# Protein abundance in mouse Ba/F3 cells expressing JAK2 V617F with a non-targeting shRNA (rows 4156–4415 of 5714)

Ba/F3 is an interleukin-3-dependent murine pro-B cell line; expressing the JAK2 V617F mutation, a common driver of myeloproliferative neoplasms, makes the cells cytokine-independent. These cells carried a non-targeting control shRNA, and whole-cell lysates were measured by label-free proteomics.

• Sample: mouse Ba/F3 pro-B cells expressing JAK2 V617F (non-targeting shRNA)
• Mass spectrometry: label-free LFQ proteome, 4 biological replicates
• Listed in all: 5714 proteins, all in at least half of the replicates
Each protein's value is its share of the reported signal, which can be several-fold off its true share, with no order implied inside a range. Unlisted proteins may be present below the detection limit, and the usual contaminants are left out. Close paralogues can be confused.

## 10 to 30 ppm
Gene,Accession,Protein
Aagab,Q8R2R3,Alpha- and gamma-adaptin-binding protein p34
Abcc4,E9Q236,ATP-binding cassette sub-family C member 4
Agpat5,Q9D1E8,1-acyl-sn-glycerol-3-phosphate acyltransferase epsilon
Ammecr1,Q9JHT5,Nuclear protein AMMECR1
Arfrp1,Q8BXL7,ADP-ribosylation factor-related protein 1
Bbc3,Q99ML1,Bcl-2-binding component 3
Bcl2,P10417,Apoptosis regulator Bcl-2
Brap,Q99MP8,BRCA1-associated protein
Brd1,G5E8P1,Bromodomain-containing protein 1
Bud13,Q8R149,BUD13 homolog
Camsap1,A2AHC3,Calmodulin-regulated spectrin-associated protein 1
Cdc7,Q9Z0H0,Cell division cycle 7-related protein kinase
Chchd7,Q8K2Q5,Coiled-coil-helix-coiled-coil-helix domain-containing protein 7
Chmp7,Q8R1T1,Charged multivesicular body protein 7
Cnot4,Q8BT14,CCR4-NOT transcription complex subunit 4
Coa5,Q99M07,Cytochrome c oxidase assembly factor 5
Commd6,Q3V4B5,COMM domain-containing protein 6
Cwf19l2,Q8BG79,CWF19-like protein 2
Dennd4b,Q3U1Y4,DENN domain-containing protein 4B
Dnaaf10,Q8BGF3,Dynein axonemal assembly factor 10
Dok3,Q9QZK7,Docking protein 3
Dtnbp1,Q91WZ8,Dysbindin
Ercc3,P49135,General transcription and DNA repair factor IIH helicase/translocase subunit XPB
Ergic2,Q9CR89,Endoplasmic reticulum-Golgi intermediate compartment protein 2
Firrm,Q3TQQ9,FIGNL1-interacting regulator of recombination and mitosis
Hars2,Q99KK9,"Histidine--tRNA ligase, mitochondrial"
Hmgcr,Q01237,3-hydroxy-3-methylglutaryl-coenzyme A reductase
Isca1,Q9D924,"Iron-sulfur cluster assembly 1 homolog, mitochondrial"
Kdm4b,Q91VY5,Lysine-specific demethylase 4B
Lclat1,Q3UN02,Lysocardiolipin acyltransferase 1
Lonp2,Q9DBN5,"Lon protease homolog 2, peroxisomal"
Lpcat4,Q6NVG1,Lysophospholipid acyltransferase LPCAT4
Madd,Q80U28,MAP kinase-activating death domain protein
Malsu1,Q9CWV0,Mitochondrial assembly of ribosomal large subunit protein 1
Mapre2,Q8R001,Microtubule-associated protein RP/EB family member 2
Med24,Q99K74,Mediator of RNA polymerase II transcription subunit 24
Micos10,Q7TNS2,MICOS complex subunit Mic10
Mrpl18,Q9CQL5,Large ribosomal subunit protein uL18m
Mrps21,P58059,Small ribosomal subunit protein bS21m
Mtmr1,Q9Z2C4,Phosphatidylinositol-3-phosphate phosphatase MTMR1
Nagk,Q9QZ08,N-acetyl-D-glucosamine kinase
Nbr1,P97432,Next to BRCA1 gene 1 protein
Ndufaf3,Q9JKL4,NADH dehydrogenase [ubiquinone] 1 alpha subcomplex assembly factor 3
Nsd3,Q6P2L6,Histone-lysine N-methyltransferase NSD3
Oas3,Q8VI93,2'-5'-oligoadenylate synthase 3
Orc6,Q9WUJ8,Origin recognition complex subunit 6
Otulin,Q3UCV8,Ubiquitin thioesterase otulin
Parl,Q5XJY4,"Presenilin-associated rhomboid-like protein, mitochondrial"
Pctp,P53808,Phosphatidylcholine transfer protein
Pik3cb,Q8BTI9,"Phosphatidylinositol 4,5-bisphosphate 3-kinase catalytic subunit beta isoform"
Pkn2,Q8BWW9,Serine/threonine-protein kinase N2
Pla2g12a,Q9EPR2,Group XIIA secretory phospholipase A2
Polr1f,Q78WZ7,DNA-directed RNA polymerase I subunit RPA43
Pon3,Q62087,Serum paraoxonase/lactonase 3
Ppox,P51175,Protoporphyrinogen oxidase
Ptms,Q9D0J8,Parathymosin
Rab24,P35290,Ras-related protein Rab-24
Rabgef1,Q9JM13,Rab5 GDP/GTP exchange factor
Rdh13,Q8CEE7,Retinol dehydrogenase 13
Reep6,Q9JM62,Receptor expression-enhancing protein 6
Rsrc2,A2RTL5,Arginine/serine-rich coiled-coil protein 2
Rufy1,Q8BIJ7,RUN and FYVE domain-containing protein 1
Sdhd,Q9CXV1,"Succinate dehydrogenase [ubiquinone] cytochrome b small subunit, mitochondrial"
Sema4b,Q62179,Semaphorin-4B
Sigmar1,O55242,Sigma non-opioid intracellular receptor 1
Smarca2,Q6DIC0,SWI/SNF-related matrix-associated actin-dependent regulator of chromatin subfamily A member 2
Smg6,P61406,Telomerase-binding protein EST1A
Smim12,Q78RX3,Small integral membrane protein 12
Specc1l,Q2KN98,Cytospin-A
Spns1,Q8R0G7,Protein spinster homolog 1
Surf2,P09926,Surfeit locus protein 2
Tfb1m,Q8JZM0,"Dimethyladenosine transferase 1, mitochondrial"
Tipin,Q91WA1,TIMELESS-interacting protein
Tmem131,O70472,Transmembrane protein 131
Tom1l1,Q923U0,TOM1-like protein 1
Trpv2,Q9WTR1,Transient receptor potential cation channel subfamily V member 2
Tsc22d4,Q9EQN3,TSC22 domain family protein 4
Twsg1,Q9EP52,Twisted gastrulation protein homolog 1
Ube2g2,P60605,Ubiquitin-conjugating enzyme E2 G2
Ubxn6,Q99PL6,UBX domain-containing protein 6
Unc119b,Q8C4B4,Protein unc-119 homolog B
Usf1,Q61069,Upstream stimulatory factor 1
Usp38,Q8BW70,Ubiquitin carboxyl-terminal hydrolase 38
Vps26c,O35075,Vacuolar protein sorting-associated protein 26C
Wdr89,Q9D0R9,WD repeat-containing protein 89
Xpo6,Q924Z6,Exportin-6
Zbtb48,Q1H9T6,Zinc finger and BTB domain-containing protein 48
Zc3h7b,F8VPP8,Zinc finger CCCH type containing 7B
Zgpat,Q8VDM1,Zinc finger CCCH-type with G patch domain-containing protein
Zmym3,Q9JLM4,Zinc finger MYM-type protein 3
Zyg11b,Q3UFS0,Protein zyg-11 homolog B

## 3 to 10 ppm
Gene,Protein id,Name
Acad8,Q9D7B6,"Isobutyryl-CoA dehydrogenase, mitochondrial"
Acp6,Q8BP40,Lysophosphatidic acid phosphatase type 6
Adss1,P28650,Adenylosuccinate synthetase isozyme 1
Alg3,Q8K2A8,"Dol-P-Man:Man(5)GlcNAc(2)-PP-Dol alpha-1,3-mannosyltransferase"
Alkbh8,Q80Y20,tRNA (carboxymethyluridine(34)-5-O)-methyltransferase ALKBH8
Aptx,Q7TQC5,Aprataxin
Arhgef6,Q8K4I3,Rho guanine nucleotide exchange factor 6
Asb6,Q91ZU1,Ankyrin repeat and SOCS box protein 6
Ascc1,Q9D8Z1,Activating signal cointegrator 1 complex subunit 1
Bap1,Q99PU7,Ubiquitin carboxyl-terminal hydrolase BAP1
Bin1,O08539,Myc box-dependent-interacting protein 1
Bltp3b,A2RSJ4,Bridge-like lipid transfer protein family member 3B
Braf,P28028,Serine/threonine-protein kinase B-raf
Brd8,Q8R3B7,Bromodomain-containing protein 8
Bsdc1,Q80Y55,BSD domain-containing protein 1
C2cd5,Q7TPS5,C2 domain-containing protein 5
Cacul1,Q8R0X2,CDK2-associated and cullin domain-containing protein 1
Cc2d1a,Q8K1A6,Coiled-coil and C2 domain-containing protein 1A
Cd55/Cd55b,Q61475,"Complement decay-accelerating factor, GPI-anchored"
Cdkn2d,Q60773,Cyclin-dependent kinase 4 inhibitor D
Chchd1,Q9CQA6,Small ribosomal subunit protein mS37
Chrac1,Q9JKP8,Chromatin accessibility complex protein 1
Clp1,Q99LI9,Polyribonucleotide 5'-hydroxyl-kinase Clp1
Cnnm4,Q69ZF7,Metal transporter CNNM4
Coa6,Q8BGD8,Cytochrome c oxidase assembly factor 6 homolog
Crot,Q9DC50,Peroxisomal carnitine O-octanoyltransferase
Csf2rb2,P26954,Interleukin-3 receptor class 2 subunit beta
Csnk1g1,Q8BTH8,Casein kinase I isoform gamma-1
Cst3,P21460,Cystatin-C
Cwc25,Q9DBF7,Pre-mRNA-splicing factor CWC25 homolog
Cyba,Q61462,Cytochrome b-245 light chain
D030056L22Rik,Q8VCE4,Uncharacterized protein C9orf40 homolog
Ddx28,Q9CWT6,Probable ATP-dependent RNA helicase DDX28
Dguok,Q9QX60,"Deoxyguanosine kinase, mitochondrial"
Dnajc6,Q80TZ3,Auxilin
Evi2b,Q8VD58,Protein EVI2B
Fahd2a,Q3TC72,"Oxaloacetate tautomerase Fahd2a, mitochondrial"
Fam210a,Q8BGY7,Protein FAM210A
Fancd2,Q80V62,Fanconi anemia group D2 protein homolog
Fbxo6,Q9QZN4,F-box only protein 6
Fntb,Q8K2I1,Protein farnesyltransferase subunit beta
Gabpb2,P81069,GA-binding protein subunit beta-2
Galns,Q571E4,N-acetylgalactosamine-6-sulfatase
Gatc,Q8CBY0,"Glutamyl-tRNA(Gln) amidotransferase subunit C, mitochondrial"
Ggact,Q923B0,Gamma-glutamylaminecyclotransferase
Gpalpp1,Q69ZC8,GPALPP motifs-containing protein 1
Gtf2h4,O70422,General transcription factor IIH subunit 4
Haus8,Q99L00,HAUS augmin-like complex subunit 8
Helz2,E9QAM5,3'-5' exoribonuclease HELZ2
Hook2,Q7TMK6,Protein Hook homolog 2
Hps6,Q8BLY7,BLOC-2 complex member HPS6
Hycc1,Q6P9N1,Hyccin
Ier3ip1,Q9CR20,Immediate early response 3-interacting protein 1
Ift22,Q9DAI2,Intraflagellar transport protein 22 homolog
Irag2,Q60664,"Inositol 1,4,5-triphosphate receptor associated 2"
Itm2c,Q91VK4,Integral membrane protein 2C
Katna1,Q9WV86,Katanin p60 ATPase-containing subunit A1
Khdc4,Q3TCX3,KH homology domain-containing protein 4
Kidins220,E9Q9B7,Kinase D-interacting substrate of 220 kDa
Kif14,E9Q3T3,Kinesin-like protein
Klhl9,Q6ZPT1,Kelch-like protein 9
L2hgdh,Q91YP0,"L-2-hydroxyglutarate dehydrogenase, mitochondrial"
Lemd2,Q6DVA0,LEM domain-containing protein 2
Lrrc20,Q8CI70,Leucine-rich repeat-containing protein 20
Lrrc41,Q8K1C9,Leucine-rich repeat-containing protein 41
Man1a1,P45700,"Mannosyl-oligosaccharide 1,2-alpha-mannosidase IA"
Man1b1,A2AJ15,"Endoplasmic reticulum mannosyl-oligosaccharide 1,2-alpha-mannosidase"
Manba,Q8K2I4,Beta-mannosidase
Map3k7,Q62073,Mitogen-activated protein kinase kinase kinase 7
Mapk9,Q9WTU6,Mitogen-activated protein kinase 9
Mbd2,Q9Z2E1,Methyl-CpG-binding domain protein 2
Mettl26,Q9DCS2,Methyltransferase-like 26
Mfsd10,Q9D2V8,Major facilitator superfamily domain-containing protein 10
Mideas,E9Q2I4,Mitotic deacetylase associated SANT domain protein
Mipep,A6H611,Mitochondrial intermediate peptidase
Mkrn2,Q9ERV1,E3 ubiquitin-protein ligase makorin-2
Mnd1,Q8K396,Meiotic nuclear division protein 1 homolog
Mrpl34,Q99N91,Large ribosomal subunit protein bL34m
Mrps33,Q9D2R8,Small ribosomal subunit protein mS33
Mtfr1l,Q9CWE0,Mitochondrial fission regulator 1-like
Mtnap1,Q6PIX9,Mitochondrial nucleoid-associated protein 1
Mto1,Q923Z3,"5-taurinomethyluridine-[tRNA] synthase subunit MTO1, mitochondrial"
Myo19,Q5SV80,Unconventional myosin-XIX
N4bp1,Q6A037,NEDD4-binding protein 1
Ncoa2,Q61026,Nuclear receptor coactivator 2
Nedd1,P33215,Protein NEDD1
Neu1,O35657,Sialidase-1
Ngly1,Q9JI78,Peptide-N(4)-(N-acetyl-beta-glucosaminyl)asparagine amidase
Noa1,Q9JJG9,Nitric oxide-associated protein 1
Nr2c2ap,Q3TV70,Nuclear receptor 2C2-associated protein
Nsmce4a,G3XA30,Non-structural maintenance of chromosomes element 4
Numb,Q9QZS3,Protein numb homolog
Osbpl7,A2A716,Oxysterol-binding protein
Otud5,Q3U2S4,OTU domain-containing protein 5
Pask,Q8CEE6,PAS domain-containing serine/threonine-protein kinase
Paxbp1,P58501,PAX3- and PAX7-binding protein 1
Pdlim7,Q3TJD7,PDZ and LIM domain protein 7
Pdrg1,P59048,p53 and DNA damage-regulated protein 1
Pex1,Q5BL07,Peroxisomal ATPase PEX1
Pgs1,Q8BHF7,"CDP-diacylglycerol--glycerol-3-phosphate 3-phosphatidyltransferase, mitochondrial"
Pik3r2,O08908,Phosphatidylinositol 3-kinase regulatory subunit beta
Pikfyve,Q9Z1T6,1-phosphatidylinositol 3-phosphate 5-kinase
Pinx1,Q9CZX5,PIN2/TERF1-interacting telomerase inhibitor 1
Polr2k,Q63871,"DNA-directed RNA polymerases I, II, and III subunit RPABC4"
Polr3c,Q9D483,DNA-directed RNA polymerase III subunit RPC3
Pon2,Q62086,Serum paraoxonase/arylesterase 2
Ppp1r12c,Q3UMT1,Protein phosphatase 1 regulatory subunit 12C
Praf2,Q9JIG8,PRA1 family protein 2
Prex1,Q69ZK0,"Phosphatidylinositol 3,4,5-trisphosphate-dependent Rac exchanger 1 protein"
Prkce/Prkch,P16054,Protein kinase C epsilon type
Prrc2b,Q7TPM1,Protein PRRC2B
Ptrhd1,D3Z4S3,Putative peptidyl-tRNA hydrolase PTRHD1
Q91WE4,Q91WE4,UPF0729 protein C18orf32 homolog
Q922M7,Q922M7,Ashwin
R3hcc1l,Q8BJM3,Coiled-coil domain-containing protein R3HCC1L
Rbks,Q8R1Q9,Ribokinase
Rbms1/Rbms3,Q91W59,"RNA-binding motif, single-stranded-interacting protein 1"
Rbsn,Q80Y56,Rabenosyn-5
Rhot2,Q8JZN7,Mitochondrial Rho GTPase 2
Rmdn1,Q9DCV4,Regulator of microtubule dynamics protein 1
Rnf220,Q6PDX6,E3 ubiquitin-protein ligase Rnf220
Sdsl,Q8R238,Serine dehydratase-like
Serinc1,Q9QZI8,Serine incorporator 1
Setd2,E9Q5F9,Histone-lysine N-methyltransferase SETD2
Sh3kbp1,Q8R550,SH3 domain-containing kinase-binding protein 1
Sik3,Q6P4S6,Serine/threonine-protein kinase SIK3
Slc30a1,Q60738,Proton-coupled zinc antiporter SLC30A1
Slc9a6,A1L3P4,Sodium/hydrogen exchanger 6
Smad4,P97471,Mothers against decapentaplegic homolog 4
Snx7,Q9CY18,Sorting nexin-7
St3gal1,P54751,"CMP-N-acetylneuraminate-beta-galactosamide-alpha-2,3-sialyltransferase 1"
Sumf1,Q8R0F3,Formylglycine-generating enzyme
Sumf2,Q8BPG6,Inactive C-alpha-formylglycine-generating enzyme 2
Sun1,Q9D666,SUN domain-containing protein 1
Surf1,P09925,Surfeit locus protein 1
Taok1,Q5F2E8,Serine/threonine-protein kinase TAO1
Telo2,Q9DC40,Telomere length regulation protein TEL2 homolog
Tfb2m,Q3TL26,"Dimethyladenosine transferase 2, mitochondrial"
Tigar,Q8BZA9,"Fructose-2,6-bisphosphatase TIGAR"
Tlk2,O55047,Serine/threonine-protein kinase tousled-like 2
Tm9sf1,Q9DBU0,Transmembrane 9 superfamily member 1
Tmem205,Q91XE8,Transmembrane protein 205
Tmem230,Q8CIB6,Transmembrane protein 230
Tmem259,Q8CIV2,Membralin
Tmlhe,Q91ZE0,"Trimethyllysine dioxygenase, mitochondrial"
Traf2,P39429,TNF receptor-associated factor 2
Traf7,Q922B6,E3 ubiquitin-protein ligase TRAF7
Trmt11,Q9CWH5,tRNA (guanine(10)-N(2))-methyltransferase TRMT11
Tsen15,Q8R3W5,tRNA-splicing endonuclease subunit Sen15
Txnrd2,Q9JLT4,"Thioredoxin reductase 2, mitochondrial"
Uqcc2,Q9CQY6,Ubiquinol-cytochrome c reductase complex assembly factor 2
Uqcc3,Q8K2T4,Ubiquinol-cytochrome-c reductase complex assembly factor 3
Usp11,Q99K46,Ubiquitin carboxyl-terminal hydrolase 11
Usp3,Q91W36,Ubiquitin carboxyl-terminal hydrolase 3
Utp23,Q9CX11,rRNA-processing protein UTP23 homolog
Vps37b,Q8R0J7,Vacuolar protein sorting-associated protein 37B
Vps8,Q0P5W1,Vacuolar protein sorting-associated protein 8 homolog
Wbp2,P97765,WW domain-binding protein 2
Wdr91,Q7TMQ7,WD repeat-containing protein 91
Yju2,Q9D6J3,Splicing factor YJU2
Zbtb11,G5E8B9,Zinc finger and BTB domain-containing protein 11
Zc3h7a,E9PWW6,Zinc finger CCCH type containing 7 A
Zdhhc15,Q8BGJ0,Palmitoyltransferase ZDHHC15
Zfp809,G3X9G7,Zinc finger protein 809
Zfp971,A2BFG8,Zinc finger protein 971
Zfpl1,Q9DB43,Zinc finger protein-like 1
Znfx1,Q8R151,NFX1-type zinc finger-containing protein 1
Znhit3,Q9CQK1,Zinc finger HIT domain-containing protein 3
Znhit6,Q3UFB2,Box C/D snoRNA protein 1